Spleen proteins from control mice (Mus musculus) [1-273 of 3277]

Spleens were taken from untreated control mice that served as the reference group in a study of dextran sulfate sodium (DSS)-induced colitis. The spleen is a secondary lymphoid organ made of lymphocyte-rich white pulp and blood-filled red pulp that filters ageing red cells.

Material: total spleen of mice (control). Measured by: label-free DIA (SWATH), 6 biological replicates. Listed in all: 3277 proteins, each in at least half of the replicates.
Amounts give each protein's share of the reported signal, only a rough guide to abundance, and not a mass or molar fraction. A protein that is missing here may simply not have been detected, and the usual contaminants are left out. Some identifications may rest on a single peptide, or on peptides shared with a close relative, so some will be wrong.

Hbb-b1 (Hemoglobin subunit beta-1) [P02088]: 36000 ppm; Actb/Actg1 (Actin, cytoplasmic 1) [P60710]: 36000 ppm; H2bc7/H2bc3/H2bc12/… (Histone H2B type 1-F/J/L) [P10853]: 29000 ppm; H4c1 (Histone H4) [P62806]: 24000 ppm; H2ac4/H2ac6/H2ac7/… (Histone H2A type 1-B) [C0HKE1]: 23000 ppm; H3-5/H3c1/H3c2/… (Histone H3.3C) [P02301]: 20000 ppm; Hba (Hemoglobin subunit alpha) [P01942]: 20000 ppm; H1-2 (Histone H1.2) [P15864]: 13000 ppm; Pfn1 (Profilin-1) [P62962]: 10000 ppm; Gapdh (Glyceraldehyde-3-phosphate dehydrogenase) [P16858]: 8500 ppm; S100a9 (Protein S100-A9) [P31725]: 7200 ppm; Ywhaz (14-3-3 protein zeta/delta) [P63101]: 6900 ppm; Eef1a1 (Elongation factor 1-alpha 1) [P10126]: 6400 ppm; Ppia (Peptidyl-prolyl cis-trans isomerase A) [P17742]: 5700 ppm; Lcp1 (Plastin-2) [Q61233]: 5100 ppm.
Mdh2 (Malate dehydrogenase, mitochondrial) [P08249]: 5100 ppm; Slc25a5 (ADP/ATP translocase 2) [P51881]: 5100 ppm; Atp5f1b (ATP synthase F(1) complex catalytic subunit beta, mitochondrial) [P56480]: 5000 ppm; Hspa8 (Heat shock cognate 71 kDa protein) [P63017]: 5000 ppm; H1-5 (Histone H1.5) [P43276]: 4900 ppm; Rps27a (Ubiquitin-ribosomal protein eS31 fusion protein) [P62983]: 4800 ppm; Atp5f1a (ATP synthase F(1) complex subunit alpha, mitochondrial) [Q03265]: 4600 ppm; Mdh1 (Malate dehydrogenase, cytoplasmic) [P14152]: 4200 ppm; Coro1a (Coronin-1A) [O89053]: 4100 ppm; Hspe1 (10 kDa heat shock protein, mitochondrial) [Q64433]: 4000 ppm; Rac2 (Ras-related C3 botulinum toxin substrate 2) [Q05144]: 4000 ppm; H2az1/H2az2 (Histone H2A.Z) [P0C0S6]: 3900 ppm; Tuba4a (Tubulin alpha-4A chain) [P68368]: 3800 ppm; Cfl1 (Cofilin-1) [P18760]: 3700 ppm; Calr (Calreticulin) [P14211]: 3600 ppm.
Tubb4b (Tubulin beta-4B chain) [P68372]: 3500 ppm; Tuba1a (Tubulin alpha-1A chain) [P68369]: 3400 ppm; Psap (Prosaposin) [Q61207]: 3400 ppm; S100a8 (Protein S100-A8) [P27005]: 3300 ppm; Eno1 (Alpha-enolase) [P17182]: 3300 ppm; Mtco2 (Cytochrome c oxidase subunit 2) [P00405]: 3300 ppm; Vim (Vimentin) [P20152]: 3200 ppm; H1-1 (Histone H1.1) [P43275]: 3200 ppm; H1-4 (Histone H1.4) [P43274]: 3100 ppm; Trap1 (Heat shock protein 75 kDa, mitochondrial) [Q9CQN1]: 3100 ppm; Rplp1 (Large ribosomal subunit protein P1) [P47955]: 3100 ppm; Hsp90ab1 (Heat shock protein HSP 90-beta) [P11499]: 3100 ppm; H2ac21 (Histone H2A type 2-B) [Q64522]: 3100 ppm; Msn (Moesin) [P26041]: 3000 ppm; Arhgdib (Rho GDP-dissociation inhibitor 2) [Q61599]: 2900 ppm.
Hnrnpa2b1 (Heterogeneous nuclear ribonucleoproteins A2/B1) [O88569]: 2900 ppm; Hnrnpk (Heterogeneous nuclear ribonucleoprotein K) [P61979]: 2800 ppm; Tubb5 (Tubulin beta-5 chain) [P99024]: 2700 ppm; Myh9 (Myosin-9) [Q8VDD5]: 2600 ppm; Hnrnpa3 (Heterogeneous nuclear ribonucleoprotein A3) [Q8BG05]: 2600 ppm; Myl6 (Myosin light polypeptide 6) [Q60605]: 2600 ppm; Ngp (Neutrophilic granule protein) [O08692]: 2400 ppm; Srsf3 (Serine/arginine-rich splicing factor 3) [P84104]: 2400 ppm; Arhgdia (Rho GDP-dissociation inhibitor 1) [Q99PT1]: 2300 ppm; Hsp90b1 (Endoplasmin) [P08113]: 2300 ppm; Hnrnpu (Heterogeneous nuclear ribonucleoprotein U) [Q8VEK3]: 2200 ppm; Npm1 (Nucleophosmin) [Q61937]: 2200 ppm; Ldha (L-lactate dehydrogenase A chain) [P06151]: 2200 ppm; Macroh2a1 (Core histone macro-H2A.1) [Q9QZQ8]: 2200 ppm; Snrpd3 (Small nuclear ribonucleoprotein Sm D3) [P62320]: 2100 ppm.
Prdx1 (Peroxiredoxin-1) [P35700]: 2100 ppm; Pdia3 (Protein disulfide-isomerase A3) [P27773]: 2100 ppm; Lmnb1 (Lamin-B1) [P14733]: 2100 ppm; Hspa5 (Endoplasmic reticulum chaperone BiP) [P20029]: 2100 ppm; Arpc4 (Actin-related protein 2/3 complex subunit 4) [P59999]: 2000 ppm; Cox5a (Cytochrome c oxidase subunit 5A, mitochondrial) [P12787]: 2000 ppm; Aldh2 (Aldehyde dehydrogenase, mitochondrial) [P47738]: 2000 ppm; Cotl1 (Coactosin-like protein) [Q9CQI6]: 1900 ppm; Ncl (Nucleolin) [P09405]: 1900 ppm; Pkm (Pyruvate kinase PKM) [P52480]: 1900 ppm; Tkt (Transketolase) [P40142]: 1900 ppm; Ran (GTP-binding nuclear protein Ran) [P62827]: 1900 ppm; Hmgb1 (High mobility group protein B1) [P63158]: 1900 ppm; Atp5mf (ATP synthase F(0) complex subunit f, mitochondrial) [P56135]: 1800 ppm; Rplp2 (Large ribosomal subunit protein P2) [P99027]: 1800 ppm.
Ppib (Peptidyl-prolyl cis-trans isomerase B) [P24369]: 1700 ppm; Tpm3 (Tropomyosin alpha-3 chain) [P21107]: 1700 ppm; Sfpq (Splicing factor, proline- and glutamine-rich) [Q8VIJ6]: 1700 ppm; Eef2 (Elongation factor 2) [P58252]: 1700 ppm; Snrpe (Small nuclear ribonucleoprotein E) [P62305]: 1700 ppm; Ddx39b (Spliceosome RNA helicase Ddx39b) [Q9Z1N5]: 1700 ppm; Fbl (rRNA 2'-O-methyltransferase fibrillarin) [P35550]: 1700 ppm; Hnrnpf (Heterogeneous nuclear ribonucleoprotein F) [Q9Z2X1]: 1700 ppm; Myl12b (Myosin regulatory light chain 12B) [Q3THE2]: 1600 ppm; Clic1 (Chloride intracellular channel protein 1) [Q9Z1Q5]: 1600 ppm; Snu13 (NHP2-like protein 1) [Q9D0T1]: 1600 ppm; Aldoa (Fructose-bisphosphate aldolase A) [P05064]: 1600 ppm; Rps16 (Small ribosomal subunit protein uS9) [P14131]: 1600 ppm; Ptprc (Receptor-type tyrosine-protein phosphatase C) [P06800]: 1600 ppm; Actr2 (Actin-related protein 2) [P61161]: 1500 ppm.
Rab15 (Ras-related protein Rab-15) [Q8K386]: 1500 ppm; Tagln2 (Transgelin-2) [Q9WVA4]: 1500 ppm; Rpl27a (Large ribosomal subunit protein uL15) [P14115]: 1500 ppm; Hnrnpd (Heterogeneous nuclear ribonucleoprotein D0) [Q60668]: 1500 ppm; Wdr1 (WD repeat-containing protein 1) [O88342]: 1500 ppm; Lsp1 (Lymphocyte-specific protein 1) [P19973]: 1500 ppm; Anp32a (Acidic leucine-rich nuclear phosphoprotein 32 family member A) [O35381]: 1400 ppm; Rap1b (Ras-related protein Rap-1b) [Q99JI6]: 1400 ppm; Samhd1 (Deoxynucleoside triphosphate triphosphohydrolase SAMHD1) [Q60710]: 1400 ppm; Ighm (Immunoglobulin heavy constant mu) [P01872]: 1400 ppm; Hnrnpm (Heterogeneous nuclear ribonucleoprotein M) [Q9D0E1]: 1400 ppm; Ddx5 (Probable ATP-dependent RNA helicase DDX5) [Q61656]: 1400 ppm; Actr3 (Actin-related protein 3) [Q99JY9]: 1300 ppm; Set (Protein SET) [Q9EQU5]: 1300 ppm; Rps10 (Small ribosomal subunit protein eS10) [P63325]: 1300 ppm.
Hspd1 (60 kDa heat shock protein, mitochondrial) [P63038]: 1300 ppm; Actbl2 (Beta-actin-like protein 2) [Q8BFZ3]: 1300 ppm; Slc25a3 (Solute carrier family 25 member 3) [Q8VEM8]: 1300 ppm; Arpc3 (Actin-related protein 2/3 complex subunit 3) [Q9JM76]: 1300 ppm; Cltc (Clathrin heavy chain 1) [Q68FD5]: 1300 ppm; Phb1 (Prohibitin 1) [P67778]: 1300 ppm; Arf4 (ADP-ribosylation factor 4) [P61750]: 1300 ppm; Cdc42 (Cell division control protein 42 homolog) [P60766]: 1300 ppm; Actn1 (Alpha-actinin-1) [Q7TPR4]: 1300 ppm; Rps28 (Small ribosomal subunit protein eS28) [P62858]: 1300 ppm; Hnrnpc (Heterogeneous nuclear ribonucleoproteins C1/C2) [Q9Z204]: 1300 ppm; Prdx5 (Peroxiredoxin-5, mitochondrial) [P99029]: 1200 ppm; Nme2 (Nucleoside diphosphate kinase B) [Q01768]: 1200 ppm; Cox6b1 (Cytochrome c oxidase subunit 6B1) [P56391]: 1200 ppm; Got2 (Aspartate aminotransferase, mitochondrial) [P05202]: 1200 ppm.
Rps3 (Small ribosomal subunit protein uS3) [P62908]: 1200 ppm; Chil3 (Chitinase-like protein 3) [O35744]: 1200 ppm; Cs (Citrate synthase, mitochondrial) [Q9CZU6]: 1200 ppm; P4hb (Protein disulfide-isomerase) [P09103]: 1200 ppm; Prdx2 (Peroxiredoxin-2) [Q61171]: 1200 ppm; Rpl6 (Large ribosomal subunit protein eL6) [P47911]: 1200 ppm; Atp5po (ATP synthase peripheral stalk subunit OSCP, mitochondrial) [Q9DB20]: 1200 ppm; Taldo1 (Transaldolase) [Q93092]: 1200 ppm; Capza1 (F-actin-capping protein subunit alpha-1) [P47753]: 1200 ppm; Sh3bgrl3 (SH3 domain-binding glutamic acid-rich-like protein 3) [Q91VW3]: 1200 ppm; Psme1 (Proteasome activator complex subunit 1) [P97371]: 1200 ppm; Sod1 (Superoxide dismutase [Cu-Zn]) [P08228]: 1100 ppm; Ndufa4 (Cytochrome c oxidase subunit NDUFA4) [Q62425]: 1100 ppm; Eif4a1 (Eukaryotic initiation factor 4A-I) [P60843]: 1100 ppm; Rps25 (Small ribosomal subunit protein eS25) [P62852]: 1100 ppm.
Cox5b (Cytochrome c oxidase subunit 5B, mitochondrial) [P19536]: 1100 ppm; Rpsa (Small ribosomal subunit protein uS2) [P14206]: 1100 ppm; Vdac2 (Non-selective voltage-gated ion channel VDAC2) [Q60930]: 1100 ppm; Rpl8 (Large ribosomal subunit protein uL2) [P62918]: 1100 ppm; Rpl27 (Large ribosomal subunit protein eL27) [P61358]: 1100 ppm; Txn (Thioredoxin) [P10639]: 1100 ppm; Rps26 (Small ribosomal subunit protein eS26) [P62855]: 1100 ppm; Anxa6 (Annexin A6) [P14824]: 1100 ppm; Rpl4 (Large ribosomal subunit protein uL4) [Q9D8E6]: 1100 ppm; Rpl13 (Large ribosomal subunit protein eL13) [P47963]: 1100 ppm; Rab35 (Ras-related protein Rab-35) [Q6PHN9]: 1100 ppm; Rack1 (Small ribosomal subunit protein RACK1) [P68040]: 1100 ppm; Rps18 (Small ribosomal subunit protein uS13) [P62270]: 1100 ppm; Lyz2 (Lysozyme C-2) [P08905]: 1100 ppm; Tufm (Elongation factor Tu, mitochondrial) [Q8BFR5]: 1100 ppm.
Gdi2 (Rab GDP dissociation inhibitor beta) [Q61598]: 1100 ppm; Hsp90aa1 (Heat shock protein HSP 90-alpha) [P07901]: 1100 ppm; Tpi1 (Triosephosphate isomerase) [P17751]: 1100 ppm; Pgam1 (Phosphoglycerate mutase 1) [Q9DBJ1]: 1100 ppm; Pcbp2 (Poly(rC)-binding protein 2) [Q61990]: 1100 ppm; Lbr (Delta(14)-sterol reductase LBR) [Q3U9G9]: 1000 ppm; Pcbp1 (Poly(rC)-binding protein 1) [P60335]: 1000 ppm; Rps4x (Small ribosomal subunit protein eS4) [P62702]: 1000 ppm; Rps6 (Small ribosomal subunit protein eS6) [P62754]: 1000 ppm; Hnrnpab (Heterogeneous nuclear ribonucleoprotein A/B) [Q99020]: 1000 ppm; Sp100 (Nuclear autoantigen Sp-100) [O35892]: 1000 ppm; Rpl22 (Large ribosomal subunit protein eL22) [P67984]: 1000 ppm; Fau (Ubiquitin-like FUBI-ribosomal protein eS30 fusion protein) [P62862]: 1000 ppm; Eef1d (Elongation factor 1-delta) [P57776]: 1000 ppm; Ptbp1 (Polypyrimidine tract-binding protein 1) [P17225]: 1000 ppm.
Psmb2 (Proteasome subunit beta type-2) [Q9R1P3]: 1000 ppm; Rps13 (Small ribosomal subunit protein uS15) [P62301]: 1000 ppm; Srsf2 (Serine/arginine-rich splicing factor 2) [Q62093]: 990 ppm; Phb2 (Prohibitin-2) [O35129]: 980 ppm; Hmgb2 (High mobility group protein B2) [P30681]: 980 ppm; Sumo2 (Small ubiquitin-related modifier 2) [P61957]: 970 ppm; Slc4a1 (Band 3 anion transport protein) [P04919]: 970 ppm; Atp5f1d (ATP synthase F(1) complex subunit delta, mitochondrial) [Q9D3D9]: 960 ppm; Hp1bp3 (Heterochromatin protein 1-binding protein 3) [Q3TEA8]: 960 ppm; Serpinb1a (Leukocyte elastase inhibitor A) [Q9D154]: 960 ppm; Srsf5 (Serine/arginine-rich splicing factor 5) [O35326]: 950 ppm; Rpl31 (Large ribosomal subunit protein eL31) [P62900]: 940 ppm; Rps15a (Small ribosomal subunit protein uS8) [P62245]: 940 ppm; Rps7 (Small ribosomal subunit protein eS7) [P62082]: 940 ppm; Tmpo (Lamina-associated polypeptide 2, isoforms beta/delta/epsilon/gamma) [Q61029]: 940 ppm.
Cox4i1 (Cytochrome c oxidase subunit 4 isoform 1, mitochondrial) [P19783]: 940 ppm; Akr1b1 (Aldo-keto reductase family 1 member B1) [P45376]: 940 ppm; Mif (Macrophage migration inhibitory factor) [P34884]: 930 ppm; Rps9 (Small ribosomal subunit protein uS4) [Q6ZWN5]: 930 ppm; Rpl7 (Large ribosomal subunit protein uL30) [P14148]: 930 ppm; Tln1 (Talin-1) [P26039]: 920 ppm; Hspa9 (Stress-70 protein, mitochondrial) [P38647]: 920 ppm; Rhoa (Transforming protein RhoA) [Q9QUI0]: 920 ppm; Slc25a4 (ADP/ATP translocase 1) [P48962]: 920 ppm; Rps12 (Small ribosomal subunit protein eS12) [P63323]: 920 ppm; Gnai2 (Guanine nucleotide-binding protein G(i) subunit alpha-2) [P08752]: 910 ppm; Rpl26 (Large ribosomal subunit protein uL24) [P61255]: 910 ppm; Rps8 (Small ribosomal subunit protein eS8) [P62242]: 910 ppm; Flna (Filamin-A) [Q8BTM8]: 910 ppm; Pgk1 (Phosphoglycerate kinase 1) [P09411]: 900 ppm.
Gna13 (Guanine nucleotide-binding protein subunit alpha-13) [P27601]: 900 ppm; Arpc5 (Actin-related protein 2/3 complex subunit 5) [Q9CPW4]: 900 ppm; Hadha (Trifunctional enzyme subunit alpha, mitochondrial) [Q8BMS1]: 900 ppm; Sub1 (Activated RNA polymerase II transcriptional coactivator p15) [P11031]: 900 ppm; Mpo (Myeloperoxidase) [P11247]: 890 ppm; Ptpn6 (Tyrosine-protein phosphatase non-receptor type 6) [P29351]: 890 ppm; Ube2n (Ubiquitin-conjugating enzyme E2 N) [P61089]: 890 ppm; Rab11b (Ras-related protein Rab-11B) [P46638]: 880 ppm; Srsf1 (Serine/arginine-rich splicing factor 1) [Q6PDM2]: 880 ppm; Rpl19 (Large ribosomal subunit protein eL19) [P84099]: 870 ppm; Snrpb/Snrpn (Small nuclear ribonucleoprotein-associated protein B) [P27048]: 870 ppm; Prdx3 (Thioredoxin-dependent peroxide reductase, mitochondrial) [P20108]: 870 ppm; Rps3a (Small ribosomal subunit protein eS1) [P97351]: 870 ppm; Gpx1 (Glutathione peroxidase 1) [P11352]: 860 ppm; Pdia6 (Protein disulfide-isomerase A6) [Q922R8]: 860 ppm.
Erp29 (Endoplasmic reticulum resident protein 29) [P57759]: 860 ppm; Ltf (Lactotransferrin) [P08071]: 860 ppm; Vcp (Transitional endoplasmic reticulum ATPase) [Q01853]: 850 ppm; Rpl7a (Large ribosomal subunit protein eL8) [P12970]: 830 ppm; Rps2 (Small ribosomal subunit protein uS5) [P25444]: 830 ppm; S100a11 (Protein S100-A11) [P50543]: 830 ppm; Arpc2 (Actin-related protein 2/3 complex subunit 2) [Q9CVB6]: 830 ppm; Pdia4 (Protein disulfide-isomerase A4) [P08003]: 820 ppm; Sfn (14-3-3 protein sigma) [O70456]: 820 ppm; Anp32b (Acidic leucine-rich nuclear phosphoprotein 32 family member B) [Q9EST5]: 820 ppm; Tapbp (Tapasin) [Q9R233]: 820 ppm; Capza2 (F-actin-capping protein subunit alpha-2) [P47754]: 810 ppm; Hnrnpa1 (Heterogeneous nuclear ribonucleoprotein A1) [P49312]: 810 ppm; Rpl23a (Large ribosomal subunit protein uL23) [P62751]: 810 ppm; H2-D1 (H-2 class I histocompatibility antigen, D-B alpha chain) [P01899]: 800 ppm.
Capzb (F-actin-capping protein subunit beta) [P47757]: 790 ppm; Lgals1 (Galectin-1) [P16045]: 790 ppm; Prdx6 (Peroxiredoxin-6) [O08709]: 790 ppm; Cap1 (Adenylyl cyclase-associated protein 1) [P40124]: 790 ppm; Rpl14 (Large ribosomal subunit protein eL14) [Q9CR57]: 780 ppm; Vdac3 (Non-selective voltage-gated ion channel VDAC3) [Q60931]: 780 ppm; Rpl13a (Large ribosomal subunit protein uL13) [P19253]: 770 ppm; Cycs (Cytochrome c, somatic) [P62897]: 770 ppm; Rps14 (Small ribosomal subunit protein uS11) [P62264]: 750 ppm; Cyrib (CYFIP-related Rac1 interactor B) [Q921M7]: 750 ppm; Csk (Tyrosine-protein kinase CSK) [P41241]: 750 ppm; Rpl30 (Large ribosomal subunit protein eL30) [P62889]: 750 ppm; Fermt3 (Fermitin family homolog 3) [Q8K1B8]: 740 ppm; H2-Aa (H-2 class II histocompatibility antigen, A-B alpha chain) [P14434]: 740 ppm; Glud1 (Glutamate dehydrogenase 1, mitochondrial) [P26443]: 740 ppm.
Capg (Macrophage-capping protein) [P24452]: 740 ppm; Atp5f1c (ATP synthase F(1) complex subunit gamma, mitochondrial) [Q91VR2]: 740 ppm; Srsf7 (Serine/arginine-rich splicing factor 7) [Q8BL97]: 730 ppm; Park7 (Parkinson disease protein 7 homolog) [Q99LX0]: 730 ppm; Cbx3 (Chromobox protein homolog 3) [P23198]: 730 ppm; Gimap4 (GTPase IMAP family member 4) [Q99JY3]: 730 ppm; Rbmxl1 (RNA binding motif protein, X-linked-like-1) [Q91VM5]: 720 ppm; Aco2 (Aconitate hydratase, mitochondrial) [Q99KI0]: 720 ppm; Rpl35 (Large ribosomal subunit protein uL29) [Q6ZWV7]: 720 ppm; Dlst (Dihydrolipoyllysine-residue succinyltransferase component of 2-oxoglutarate dehydrogenase complex, mitochondrial) [Q9D2G2]: 720 ppm; Rps19 (Small ribosomal subunit protein eS19) [Q9CZX8]: 720 ppm; Ahcy (Adenosylhomocysteinase) [P50247]: 710 ppm; Calm1/Calm2/Calm3 (Calmodulin-1) [P0DP26]: 710 ppm; Prg2 (Bone marrow proteoglycan) [Q61878]: 710 ppm; Nono (Non-POU domain-containing octamer-binding protein) [Q99K48]: 700 ppm.
Esyt1 (Extended synaptotagmin-1) [Q3U7R1]: 700 ppm; Vdac1 (Non-selective voltage-gated ion channel VDAC1) [Q60932]: 700 ppm; H2-Ab1 (H-2 class II histocompatibility antigen, A beta chain) [P14483]: 700 ppm; Ctsd (Cathepsin D) [P18242]: 690 ppm; Arpc5l (Actin-related protein 2/3 complex subunit 5-like protein) [Q9D898]: 690 ppm; Rpl15 (Large ribosomal subunit protein eL15) [Q9CZM2]: 690 ppm; Cox7c (Cytochrome c oxidase subunit 7C, mitochondrial) [P17665]: 690 ppm; Rpl10 (Large ribosomal subunit protein uL16) [Q6ZWV3]: 690 ppm; Rpl18 (Large ribosomal subunit protein eL18) [P35980]: 680 ppm; Uqcrc1 (Cytochrome b-c1 complex subunit 1, mitochondrial) [Q9CZ13]: 680 ppm; Rbbp7 (Histone-binding protein RBBP7) [Q60973]: 680 ppm; U2af2 (Splicing factor U2AF 65 kDa subunit) [P26369]: 680 ppm; Lcn2 (Neutrophil gelatinase-associated lipocalin) [P11672]: 680 ppm; Ube2v2 (Ubiquitin-conjugating enzyme E2 variant 2) [Q9D2M8]: 680 ppm; Hadhb (Trifunctional enzyme subunit beta, mitochondrial) [Q99JY0]: 680 ppm.
Kpnb1 (Importin subunit beta-1) [P70168]: 670 ppm; Map3k19 (Mitogen-activated protein kinase kinase kinase 19) [E9Q3S4]: 670 ppm; Rab7a (Ras-related protein Rab-7a) [P51150]: 670 ppm.

Values are each protein's percentage share of the total signal, not absolute amounts. Hemoglobin alpha and beta chains rank among the most abundant proteins, as expected for an organ full of red-pulp blood. Core histones and linker histone H1 variants are also near the top. Leukocyte proteins such as plastin-2, coronin-1A, Rac2 and Rho GDP-dissociation inhibitor 2, along with the neutrophil calprotectin subunits S100-A8 and S100-A9, mark the immune cell content.